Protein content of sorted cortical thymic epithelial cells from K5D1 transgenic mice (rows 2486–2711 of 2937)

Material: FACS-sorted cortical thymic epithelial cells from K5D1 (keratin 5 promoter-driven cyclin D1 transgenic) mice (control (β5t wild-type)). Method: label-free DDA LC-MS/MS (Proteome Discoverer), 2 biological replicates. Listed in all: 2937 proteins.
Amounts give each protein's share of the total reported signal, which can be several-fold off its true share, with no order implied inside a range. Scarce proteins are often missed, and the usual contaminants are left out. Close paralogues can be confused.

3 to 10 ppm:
1700019D03Rik (Small membrane A-kinase anchor protein); Aaas (Aladin); Abcf3 (ATP-binding cassette sub-family F member 3); Afap1l2 (Actin filament-associated protein 1-like 2); Ago1 (Protein argonaute-1); Akt1 (RAC-alpha serine/threonine-protein kinase); Aldh3b2 (Aldehyde dehydrogenase family 3 member B2); Ano10 (Anoctamin-10); Apoe (Apolipoprotein E); Aprt (Adenine phosphoribosyltransferase); Araf (Serine/threonine-protein kinase A-Raf); Arfrp1 (ADP-ribosylation factor-related protein 1).
Arhgap8 (Rho GTPase-activating protein 8); Arhgef40 (Rho guanine nucleotide exchange factor 40); Arhgef7 (Rho guanine nucleotide exchange factor 7); Arl2 (ADP-ribosylation factor-like protein 2); Asns (Asparagine synthetase [glutamine-hydrolyzing]); Ate1 (Arginyl-tRNA--protein transferase 1); Atg3 (Ubiquitin-like-conjugating enzyme ATG3); Atp2a3 (Sarcoplasmic/endoplasmic reticulum calcium ATPase 3); Auh (Methylglutaconyl-CoA hydratase, mitochondrial); B4galnt1 (Beta-1,4 N-acetylgalactosaminyltransferase 1); Bag1 (BAG family molecular chaperone regulator 1); Bccip (BRCA2 and CDKN1A-interacting protein).
Bicd2 (Protein bicaudal D homolog 2); Blk (Tyrosine-protein kinase Blk); Bop1 (Ribosome biogenesis protein BOP1); Bspry (B box and SPRY domain-containing protein); Calu (Calumenin); Carm1 (Histone-arginine methyltransferase CARM1); Carmil1 (F-actin-uncapping protein LRRC16A); Carnmt1 (Carnosine N-methyltransferase); Casc3 (Protein CASC3); Cdk11b (Cyclin-dependent kinase 11B); Ckmt1 (Creatine kinase U-type, mitochondrial); Clcc1 (Chloride channel CLIC-like protein 1).
Cmas (N-acylneuraminate cytidylyltransferase); Cnot9 (CCR4-NOT transcription complex subunit 9); Cnpy3 (Protein canopy homolog 3); Cnst (Consortin); Cog3 (Conserved oligomeric Golgi complex subunit 3); Col6a2 (Collagen alpha-2(VI) chain); Cox5a (Cytochrome c oxidase subunit 5A, mitochondrial); Crot (Peroxisomal carnitine O-octanoyltransferase); Csk (Tyrosine-protein kinase CSK); Ctdsp1 (Carboxy-terminal domain RNA polymerase II polypeptide A small phosphatase 1); Ctdspl2 (CTD small phosphatase-like protein 2); Ctnnal1 (Alpha-catulin).
Cwf19l1 (CWF19-like protein 1); Dctn6 (Dynactin subunit 6); Ddx3y (ATP-dependent RNA helicase DDX3Y); Ddx47 (Probable ATP-dependent RNA helicase DDX47); Dglucy (D-glutamate cyclase, mitochondrial); Dhrs11 (Dehydrogenase/reductase SDR family member 11); Dnajb1 (DnaJ homolog subfamily B member 1); Dnajb2 (DnaJ homolog subfamily B member 2); Dnajc10 (DnaJ homolog subfamily C member 10); Dnajc11 (DnaJ homolog subfamily C member 11); Dnajc5 (DnaJ homolog subfamily C member 5); Dnajc9 (DnaJ homolog subfamily C member 9).
Dpf2 (Zinc finger protein ubi-d4); Dpp9 (Dipeptidyl peptidase 9); Dpy30 (Protein dpy-30 homolog); Dst (Dystonin); Dtnb (Dystrobrevin beta); Eed (Polycomb protein EED); Efhd2 (EF-hand domain-containing protein D2); Efl1 (Elongation factor-like GTPase 1); Eif2d (Eukaryotic translation initiation factor 2D); Eml3 (Echinoderm microtubule-associated protein-like 3); Env (MLV-related proviral Env polyprotein); Epn1 (Epsin-1).
Exoc6b (Exocyst complex component 6B); Exoc7 (Exocyst complex component 7); Exoc8 (Exocyst complex component 8); Exosc10 (Exosome complex component 10); Exosc2 (Exosome complex component RRP4); Exosc4 (Exosome complex component RRP41); Fadd (FAS-associated death domain protein); Fahd1 (Oxaloacetate tautomerase FAHD1, mitochondrial); Fcsk (L-fucose kinase); Fgg (Fibrinogen gamma chain); Fhl2 (Four and a half LIM domains protein 2); Fndc3a (Fibronectin type-III domain-containing protein 3A).
Frmd6 (FERM domain-containing protein 6); Fundc1 (FUN14 domain-containing protein 1); Fundc2 (FUN14 domain-containing protein 2); Fxr2 (RNA-binding protein FXR2); Galnt2 (Polypeptide N-acetylgalactosaminyltransferase 2); Gatd1 (Glutamine amidotransferase-like class 1 domain-containing protein 1); Gipc1 (PDZ domain-containing protein GIPC1); Gnpnat1 (Glucosamine 6-phosphate N-acetyltransferase); Golga2 (Golgin subfamily A member 2); Golga4 (Golgin subfamily A member 4); Golph3 (Golgi phosphoprotein 3); Gtf2f2 (General transcription factor IIF subunit 2).
Gtf3c4 (General transcription factor 3C polypeptide 4); Gtpbp4 (GTP-binding protein 4); Heatr5b (HEAT repeat-containing protein 5B); Hectd1 (E3 ubiquitin-protein ligase HECTD1); Hmbs (Porphobilinogen deaminase); Hook2 (Protein Hook homolog 2); Htatip2 (Protein HTATIP2); Ikbkb (Inhibitor of nuclear factor kappa-B kinase subunit beta); Il4i1 (L-amino-acid oxidase); Imp4 (U3 small nucleolar ribonucleoprotein protein IMP4); Ints11 (Integrator complex subunit 11); Ipo9 (Importin-9).
Irs2 (Insulin receptor substrate 2); Kcmf1 (E3 ubiquitin-protein ligase KCMF1); Kctd4 (BTB/POZ domain-containing protein KCTD4); Kdm3b (Lysine-specific demethylase 3B); Keap1 (Kelch-like ECH-associated protein 1); Kif3a (Kinesin-like protein KIF3A); Kifbp (KIF-binding protein); Lacc1 (Purine nucleoside phosphorylase LACC1); Lama3 (Laminin subunit alpha-3); Lztfl1 (Leucine zipper transcription factor-like protein 1); Man2b1 (Lysosomal alpha-mannosidase); Map2k3 (Dual specificity mitogen-activated protein kinase kinase 3).
Marchf5 (E3 ubiquitin-protein ligase MARCHF5); Mdc1 (Mediator of DNA damage checkpoint protein 1); Mfn1 (Mitofusin-1); Mms19 (MMS19 nucleotide excision repair protein homolog); Mov10 (Putative helicase MOV-10); Mrpl1 (Large ribosomal subunit protein uL1m); Mrpl13 (Large ribosomal subunit protein uL13m); Mrpl4 (Large ribosomal subunit protein uL4m); Msi2 (RNA-binding protein Musashi homolog 2); Mtor (Serine/threonine-protein kinase mTOR); Ndufv2 (NADH dehydrogenase [ubiquinone] flavoprotein 2, mitochondrial); Nedd8 (Ubiquitin-like protein NEDD8).
Nelfa (Negative elongation factor A); Nfic (Nuclear factor 1 C-type); Nln (Neurolysin, mitochondrial); Notch2 (Neurogenic locus notch homolog protein 2); Nrm (Nurim); Nubp2 (Cytosolic Fe-S cluster assembly factor NUBP2); Nudt17 (m7GpppN-mRNA hydrolase NUDT17); Nudt19 (Acyl-coenzyme A diphosphatase NUDT19); Nup214 (Nuclear pore complex protein Nup214); Optn (Optineurin); Papolb (Poly(A) polymerase beta); Pcbp3 (Poly(rC)-binding protein 3).
Pcyt2 (Ethanolamine-phosphate cytidylyltransferase); Pde12 (2',5'-phosphodiesterase 12); Pelo (Protein pelota homolog); Phc2 (Polyhomeotic-like protein 2); Phf11 (PHD finger protein 11); Phf6 (PHD finger protein 6); Pigu (GPI-anchor transamidase component PIGU); Pkhd1l1 (Fibrocystin-L); Plscr1 (Phospholipid scramblase 1); Pmpcb (Mitochondrial-processing peptidase subunit beta); Pogz (Pogo transposable element with ZNF domain); Polr2c (DNA-directed RNA polymerase II subunit RPB3).
Ppip5k2 (Inositol hexakisphosphate and diphosphoinositol-pentakisphosphate kinase 2); Ppl (Periplakin); Ppm1b (Protein phosphatase 1B); Ppp1r13l (RelA-associated inhibitor); Ppp1r9b (Neurabin-2); Ppp2r1b (Serine/threonine-protein phosphatase 2A 65 kDa regulatory subunit A beta isoform); Prph (Peripherin); Prxl2a (Peroxiredoxin-like 2A); Psph (Phosphoserine phosphatase); Ptges2 (Prostaglandin E synthase 2); Rab3gap1 (Rab3 GTPase-activating protein catalytic subunit); Rap1a (Ras-related protein Rap-1A).
Rbm7 (RNA-binding protein 7); Rcn2 (Reticulocalbin-2); Rhob (Rho-related GTP-binding protein RhoB); Rmnd5a (E3 ubiquitin-protein ligase RMND5A); Rnaseh2a (Ribonuclease H2 subunit A); Rock1 (Rho-associated protein kinase 1); S100a14 (Protein S100-A14); Septin4 (Septin-4); Setd3 (Actin-histidine N-methyltransferase); Sh3glb2 (Endophilin-B2); Slc25a10 (Mitochondrial dicarboxylate carrier); Slc2a1 (Solute carrier family 2, facilitated glucose transporter member 1).
Slc2a13 (Proton myo-inositol cotransporter); Slc2a4 (Solute carrier family 2, facilitated glucose transporter member 4); Slc44a2 (Choline transporter-like protein 2); Slc9a1 (Sodium/hydrogen exchanger 1); Slfn5 (Schlafen family member 5); Smad2 (Mothers against decapentaplegic homolog 2); Smpd4 (Sphingomyelin phosphodiesterase 4); Snta1 (Alpha-1-syntrophin); Soat1 (Sterol O-acyltransferase 1); Sphk1 (Sphingosine kinase 1); Sphk2 (Sphingosine kinase 2); Sptb (Spectrin beta chain, erythrocytic).
Srpra (Signal recognition particle receptor subunit alpha); Ssh3 (Protein phosphatase Slingshot homolog 3); St3gal6 (Type 2 lactosamine alpha-2,3-sialyltransferase); Stat2 (Signal transducer and activator of transcription 2); Stx18 (Syntaxin-18); Stx5 (Syntaxin-5); Supv3l1 (ATP-dependent RNA helicase SUPV3L1, mitochondrial); Svil (Supervillin); Tmed1 (Transmembrane emp24 domain-containing protein 1); Tmem120a (Transmembrane protein 120A); Tmem87a (Transmembrane protein 87A); Tnpo3 (Transportin-3).
Tor1b (Torsin-1B); Trim56 (E3 ubiquitin-protein ligase TRIM56); Ube2l6 (Ubiquitin/ISG15-conjugating enzyme E2 L6); Uck2 (Uridine-cytidine kinase 2); Unc119 (Protein unc-119 homolog A); Usp12 (Ubiquitin carboxyl-terminal hydrolase 12); Utp4 (U3 small nucleolar RNA-associated protein 4 homolog); Vipas39 (Spermatogenesis-defective protein 39 homolog); Vmp1 (Vacuole membrane protein 1); Vps45 (Vacuolar protein sorting-associated protein 45); Vps4a (Vacuolar protein sorting-associated protein 4A); Washc2 (WASH complex subunit 2).
Wdfy1 (WD repeat and FYVE domain-containing protein 1); Wdr3 (WD repeat-containing protein 3); Wdr6 (tRNA (34-2'-O)-methyltransferase regulator WDR6); Wdr77 (Methylosome protein WDR77); Yy1 (Transcriptional repressor protein YY1); Zbtb7a (Zinc finger and BTB domain-containing protein 7A); Zhx2 (Zinc fingers and homeoboxes protein 2); Znf740 (Zinc finger protein 740); Zng1 (Zinc-regulated GTPase metalloprotein activator 1); Zyx (Zyxin).